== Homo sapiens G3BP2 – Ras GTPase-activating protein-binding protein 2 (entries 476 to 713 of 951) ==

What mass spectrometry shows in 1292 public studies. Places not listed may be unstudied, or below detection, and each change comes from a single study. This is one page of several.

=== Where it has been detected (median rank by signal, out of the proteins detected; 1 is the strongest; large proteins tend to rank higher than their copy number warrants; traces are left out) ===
coronary artery smooth muscle cells	no. 1200 of 3600 (2 studies, 1100 to 1300)
ventricular zone	no. 1000 of 2600 (1 study)
MDA-MB-435 cells	no. 900 of 2000 (1 study)
IMR-90 cells	no. 1700 of 7500 (1 study)
bone marrow mesenchymal stromal cells	no. 1400 of 4800 (2 studies, 1300 to 1500)
U1 cells (Homo sapiens with Human immunodeficiency virus 1)	no. 1600 of 6400 (1 study)
pancreatic cancer cells	no. 1600 of 6300 (3 studies, 740 to 2000)
skin fibroblasts	no. 1300 of 3900 (8 studies, middle half 1000 to 1500)
THP-1 macrophages (Homo sapiens with Vaccinia virus)	no. 1700 of 7200 (1 study)
RD cells (Homo sapiens with Enterovirus A71)	no. 1000 of 2600 (1 study)
293T cells	no. 1500 of 5400 (2 studies, 890 to 2100)
hematopoietic stem cells	no. 1200 of 3500 (1 study)
OCI-Ly1 cells	no. 1800 of 7900 (1 study)
soleus muscle	no. 1400 of 4700 (2 studies)
T cells	no. 1300 of 3900 (6 studies, 670 to 1900)
skeletal muscle fibers	no. 980 of 2300 (6 studies, 580 to 1500)
HK-2 cells (Homo sapiens with Severe acute respiratory syndrome coronavirus 2)	no. 1400 of 4300 (1 study)
GSC456 glioblastoma stem cells	no. 1700 of 7000 (1 study)
MCF-7 cells	no. 1300 of 4200 (31 studies, middle half 1000 to 1700)
A549-hACE2 cells	no. 1700 of 6700 (1 study)
iPSC-derived macrophages	no. 1500 of 5300 (3 studies, 1000 to 1800)
DU145 cells	no. 1600 of 6200 (2 studies, 1200 to 2100)
Panc 10.05 cells	no. 1500 of 5500 (1 study)
patient-derived glioblastoma cells	no. 1300 of 4100 (1 study)
T47D cells	no. 1400 of 4300 (8 studies, middle half 1100 to 1600)
colon organoids	no. 1200 of 3300 (3 studies, 1000 to 1400)
AML cells	no. 1600 of 5800 (4 studies, 1000 to 2200)
HPAC cells	no. 1400 of 4300 (2 studies, 1100 to 1700)
OCI-AML2 cells	no. 1500 of 5200 (2 studies, 560 to 2500)
OMM2.3 cells	no. 1200 of 3300 (1 study)
iPSC-derived midbrain dopaminergic neurons	no. 1700 of 6800 (2 studies, 1500 to 2000)
olfactory bulb	no. 1100 of 2700 (1 study)
imBMEP-A cells	no. 1300 of 3500 (1 study)
high-grade glioma	no. 1300 of 3500 (2 studies, 1000 to 1500)
Hs 578T cells	no. 1600 of 5600 (2 studies, 650 to 2600)
osteoblasts	no. 1800 of 7100 (1 study)
entorhinal cortex	no. 1500 of 4800 (1 study)
786-O cells	no. 940 of 1900 (2 studies, 840 to 1000)
intrahepatic cholangiocarcinoma cell lines	no. 1100 of 2700 (1 study)
1BR3-hTERT cells	no. 1900 of 7400 (1 study)
CHLA-266 cells	no. 1100 of 2700 (1 study)
MAST109 cells	no. 2000 of 8700 (1 study)
ovarian tumor	no. 1900 of 7300 (3 studies, 1300 to 2900)
mature monocyte-derived dendritic cells (Homo sapiens with human herpesvirus 1)	no. 1300 of 3800 (1 study)
mature monocyte-derived dendritic cells (Homo sapiens with human herpesvirus 2)	no. 1300 of 3800 (1 study)
MCF7-TR cells	no. 780 of 1300 (1 study)
monocyte-derived mature dendritic cells (Homo sapiens with Human alphaherpesvirus 1)	no. 1400 of 3900 (1 study)
placenta barrier model	no. 1800 of 7000 (1 study)
olfactory neuroepithelial cells	no. 1200 of 2900 (1 study)
CD8+ T cells	no. 1100 of 2600 (3 studies, 640 to 1600)
ACH-3P cells	no. 1100 of 2600 (1 study)
skin	no. 1500 of 4700 (3 studies, 1100 to 2400)
left ventricle myocardium	no. 1200 of 2800 (1 study)
esophagus	no. 1500 of 4600 (4 studies, 1100 to 2100)
endometrial organoids	no. 710 of 1100 (1 study)
T-REx-293 cells	no. 1800 of 7100 (2 studies, 1300 to 2400)
perirhinal cortex	no. 1500 of 4900 (1 study)
HCC1937 cells	no. 1400 of 4100 (1 study)
PC-3 and PC-3M cells	no. 1100 of 2600 (1 study)
left atrium	no. 1600 of 5300 (1 study)
melanoma	no. 1900 of 7300 (3 studies, 940 to 3000)
NCI-H660 cells	no. 2200 of 9500 (1 study)
monocyte-derived macrophages	no. 1600 of 5000 (8 studies, middle half 1300 to 1600)
CD8+ CAR-T cells	no. 1800 of 6400 (1 study)
AMO-1 cells	no. 1400 of 3900 (2 studies)
bone marrow leukemic blasts	no. 1000 of 2200 (1 study)
differentiated neurons	no. 1300 of 3200 (1 study)
KYSE-270 cells	no. 2100 of 8300 (1 study)
Capan-2 cells	no. 1100 of 2400 (3 studies, 880 to 1200)
astrocytes	no. 1600 of 4800 (2 studies, 1000 to 2100)
143B cells	no. 1500 of 4500 (1 study)
lung	no. 1700 of 5300 (6 studies, 930 to 2800)
embryoid bodies	no. 2000 of 7200 (1 study)
C1R cells	no. 1100 of 2200 (1 study)
foreskin fibroblasts	no. 1300 of 3000 (3 studies, 550 to 2700)
hippocampus	no. 1500 of 4100 (4 studies, 1100 to 1600)
OKF6/TERT1 cells	no. 1500 of 4100 (1 study)
muscle-tendon tissue	no. 1300 of 3000 (1 study)
C-28/I2 cells	no. 1400 of 3800 (1 study)
peripheral blood leukemia cells	no. 1700 of 5600 (3 studies, 1600 to 1800)
cardiac fibroblasts	no. 1300 of 3200 (2 studies, 1000 to 1600)
2-cell embryo	no. 1800 of 6100 (1 study)
left ventricle	no. 1700 of 5000 (5 studies, 1400 to 2300)
colon goblet cells	no. 1900 of 6800 (1 study)
intestinal organoid monolayers (Homo sapiens with microbial community)	no. 1900 of 6300 (1 study)
MNT-1 cells	no. 1800 of 5800 (2 studies, 1200 to 2400)
ReN-derived astrocytes	no. 1100 of 2300 (1 study)
brain	no. 1600 of 4500 (4 studies, 900 to 2400)
HEK293 Flp-In cells	no. 2200 of 8400 (1 study)
oral squamous cell carcinoma	no. 1600 of 4600 (1 study)
retinal pigment epithelium	no. 2000 of 7100 (1 study)
UM-UC-3 cells	no. 1500 of 4100 (2 studies, 1400 to 1700)
dental pulp stem cells	no. 1600 of 4400 (1 study)
PEO1 cells	no. 1900 of 6300 (1 study)
embryo	no. 830 of 1200 (1 study)
endometrial stromal cells	no. 860 of 1300 (1 study)
SNU-387 cells	no. 1900 of 6300 (2 studies, 1200 to 2600)
kidney tubules	no. 1700 of 5000 (1 study)
HFE145 cells	no. 1200 of 2400 (1 study)
bone marrow mesenchymal stem cells	no. 1500 of 4000 (3 studies, 350 to 1600)
CHME3 cells	no. 1500 of 3800 (1 study)
HFFF-TERT fibroblasts (Homo sapiens with human cytomegalovirus)	no. 1900 of 5800 (1 study)
thymus	no. 1400 of 3100 (1 study)
BPH1 cells	no. 980 of 1600 (1 study)
monocytes	no. 1400 of 3400 (2 studies, 1400 to 1500)
293T cells (Homo sapiens with Severe acute respiratory syndrome coronavirus 2)	no. 2200 of 7600 (1 study)
MKN45 cells	no. 1200 of 2400 (1 study)
prostate	no. 1700 of 4700 (2 studies, 1500 to 1900)
SW480 and SW620 cells	no. 1500 of 3700 (1 study)
oocytes	no. 1100 of 1900 (1 study)
peripheral blood leukocytes	no. 1600 of 4100 (1 study)
myocardium	no. 1900 of 6000 (1 study)
NUGC-4 cells	no. 1200 of 2300 (1 study)
KBM-7 cells	no. 2200 of 7500 (1 study)
BT12 cells	no. 1200 of 2400 (1 study)
intestinal epithelial cell monolayers	no. 1800 of 5500 (1 study)
naive T cells	no. 1800 of 5400 (1 study)
PL45 cells	no. 1200 of 2500 (1 study)
HepAD38 cells	no. 1700 of 4400 (1 study)
Kasumi-1 cells	no. 1800 of 5200 (2 studies, 750 to 2900)
CD4+ T cells	no. 1800 of 5200 (4 studies, 1100 to 2400)
liver spheroids	no. 1900 of 5900 (1 study)
LNCaP AI cells	no. 2100 of 6700 (1 study)
A375R cells	no. 1900 of 5600 (1 study)
CD4+CCR6+ T cells	no. 1800 of 5000 (1 study)
CA1 region of hippocampus	no. 1900 of 5300 (1 study)
jejunal enteroids	no. 2100 of 6700 (1 study)
rectal cancer	no. 1600 of 4000 (1 study)
neuroepithelial stem cells	no. 1500 of 3200 (1 study)
cytotrophoblast progenitor cells	no. 1400 of 2900 (1 study)
memory T cells	no. 1900 of 5500 (1 study)
CFPAC-1 cells	no. 1200 of 2200 (2 studies)
type 2 skeletal muscle fibers	no. 1100 of 1900 (1 study)
kidney tubulointerstitium	no. 2100 of 6800 (1 study)
BJ fibroblasts	no. 1300 of 2500 (1 study)
type 1 skeletal muscle fibers	no. 1100 of 1900 (1 study)
PSN1 cells	no. 2500 of 8900 (1 study)
SF188 cells	no. 1400 of 2800 (1 study)
myotubes	no. 1300 of 2500 (3 studies, 1200 to 1300)
SCC-25 cells	no. 1500 of 3300 (1 study)
heart left ventricle	no. 1900 of 5500 (3 studies, 1400 to 3000)
transplanted colon organoids	no. 1800 of 4700 (1 study)
NUGC cells	no. 1300 of 2200 (1 study)
skin organoid epidermis	no. 2200 of 7100 (1 study)
lung tumor	no. 1800 of 4700 (5 studies, 1400 to 3900)
jejunal enterocytes	no. 2100 of 6200 (1 study)
HD-MB03 cells	no. 1800 of 4300 (2 studies, 1000 to 2500)
monocyte-derived dendritic cells	no. 1200 of 2100 (1 study)
1411H cells	no. 1200 of 2100 (1 study)
nasal epithelium ALI culture (Homo sapiens with Severe acute respiratory syndrome coronavirus 2)	no. 1800 of 4300 (1 study)
colon submucosa/wall	no. 1500 of 3000 (1 study)
bone marrow	no. 1700 of 3800 (2 studies, 750 to 2600)
thyroid gland	no. 1700 of 4100 (2 studies, 1700 to 1800)
nasal epithelium ALI culture	no. 1800 of 4300 (1 study)
amygdala	no. 1100 of 1700 (1 study)
AGS cells	no. 2000 of 5300 (3 studies, 1400 to 2000)
craniopharyngioma	no. 1600 of 3600 (1 study)
amniotic fluid cells	no. 1400 of 2700 (1 study)
CD34+ bone marrow cells	no. 1700 of 4100 (1 study)
temporal cortex	no. 1900 of 4800 (2 studies, 1700 to 2100)
colon mucosa	no. 1700 of 3700 (4 studies, 1300 to 2000)
LN-229 cells	no. 1200 of 2000 (2 studies, 740 to 1700)
SiHa cells (Homo sapiens with Human papillomavirus type 16)	no. 1700 of 3900 (1 study)
ileum	no. 1600 of 3500 (1 study)
CD8+ T cell clones	no. 1500 of 2800 (1 study)
paraganglioma	no. 1600 of 3500 (1 study)
peripheral blood AML blasts	no. 2100 of 5500 (1 study)
Huh7 cells (Homo sapiens with Poliovirus)	no. 1200 of 1800 (1 study)
peripheral blood mononuclear cells	no. 2200 of 5900 (5 studies, 1400 to 2300)
frontal cortex	no. 1800 of 3900 (4 studies, 920 to 2200)
HSC-6 cells	no. 1600 of 3200 (1 study)
left atrial appendage	no. 1300 of 2200 (1 study)
MKN cells	no. 1300 of 2200 (1 study)
VM-Cub-1 cells	no. 1400 of 2400 (1 study)
C3A cells	no. 1700 of 3400 (1 study)
kidney cortex	no. 2200 of 6200 (1 study)
air-liquid interface bronchial epithelial cultures (Homo sapiens with Rhinovirus C)	no. 1300 of 1900 (1 study)
urine	no. 1400 of 2300 (1 study)
colon	no. 1900 of 4400 (6 studies, 550 to 2000)
occipital cortex	no. 1800 of 3800 (1 study)
cultured breast cell line	no. 2400 of 6900 (1 study)
pancreatic ductal adenocarcinoma xenograft (Homo sapiens with Mus musculus)	no. 1600 of 2800 (1 study)
dorsolateral prefrontal cortex	no. 1600 of 2800 (1 study)
nasal mucosa	no. 1900 of 4000 (1 study)
tumor	no. 2300 of 6200 (1 study)
epithelial cells	no. 1600 of 2900 (1 study)
Hs 766T cells	no. 1500 of 2400 (2 studies, 1400 to 1500)
pancreas	no. 2300 of 6200 (3 studies, 2200 to 2500)
Mast97 cells	no. 2800 of 8700 (1 study)
interventricular septum	no. 2200 of 5400 (1 study)
primary hepatocytes	no. 2200 of 5400 (2 studies, 2100 to 2300)
Purkinje cells	no. 1800 of 3400 (1 study)
honeycomb cyst airway	no. 1800 of 3500 (1 study)
placental villi (Homo sapiens with Zika virus)	no. 1700 of 3200 (1 study)
skin tumor	no. 2400 of 6500 (1 study)
tonsil	no. 2100 of 5000 (1 study)
OCI cells	no. 1600 of 2900 (1 study)
kidney	no. 1900 of 3900 (5 studies, 1000 to 2200)
SK-HEP-1 cells	no. 1800 of 3600 (1 study)
NCH82 cells	no. 1600 of 2600 (1 study)
intermediate monocytes	no. 2000 of 4100 (1 study)
white matter	no. 2600 of 6900 (1 study)
COR-L24 cells	no. 2900 of 8500 (1 study)
Burkitt lymphoma tumor	no. 2200 of 4900 (1 study)
low-density neutrophils	no. 1800 of 3200 (1 study)
hippocampal graft (Homo sapiens with Mus musculus)	no. 2700 of 7600 (1 study)
cardiac microtissue	no. 1800 of 3300 (1 study)
pancreatic islets	no. 2200 of 4700 (3 studies, 1200 to 3000)
synovial membrane	no. 2600 of 7000 (1 study)
skeletal muscle	no. 1700 of 2800 (8 studies, middle half 1200 to 2000)
hepatocytes	no. 2100 of 4300 (6 studies, 1700 to 2700)
skeletal muscle myotubes	no. 1900 of 3400 (2 studies, 1800 to 1900)
intestine	no. 1600 of 2400 (2 studies, 1500 to 1600)
SW1463 cells	no. 3000 of 8600 (1 study)
ovarian carcinoma	no. 2100 of 4400 (1 study)
placental villi	no. 1800 of 3200 (1 study)
mammary epithelial and breast cancer cell lines	no. 2100 of 4300 (1 study)
KCNR cells	no. 3000 of 8700 (1 study)
NIH:OVCAR-3 cells	no. 2300 of 4900 (1 study)
colorectal tumor	no. 2100 of 4000 (3 studies, 1900 to 2600)
endometrium	no. 2100 of 4000 (1 study)
adrenal gland	no. 2600 of 6300 (3 studies, 2400 to 4900)
UMRC-2 cells	no. 1600 of 2400 (1 study)
blood platelets	no. 2000 of 3700 (2 studies, 1600 to 2400)
jejunal mucosa	no. 2700 of 6400 (1 study)
intracellular in epithelial cells (Pseudomonas aeruginosa with Homo sapiens)	no. 2200 of 4200 (1 study)
liver	no. 2300 of 4800 (15 studies, middle half 2100 to 2800)
esophageal epithelium	no. 1700 of 2500 (1 study)
parietal cortex	no. 2000 of 3700 (1 study)
sperm	no. 2400 of 5000 (1 study)
LX-2 cells	no. 2900 of 7300 (2 studies, 1000 to 4700)
chronic lymphocytic leukemia cells	no. 2100 of 3800 (3 studies, 1700 to 2700)
pancreatic tumor	no. 3100 of 8200 (2 studies, 1500 to 4600)
circulating osteoprogenitor cells	no. 1800 of 2900 (1 study)
HepaRG cells	no. 1700 of 2400 (1 study)
regulatory T cells	no. 1900 of 3100 (1 study)
cartilage chondrocytes	no. 1900 of 3100 (1 study)
CD3+ T cells	no. 1900 of 3100 (1 study)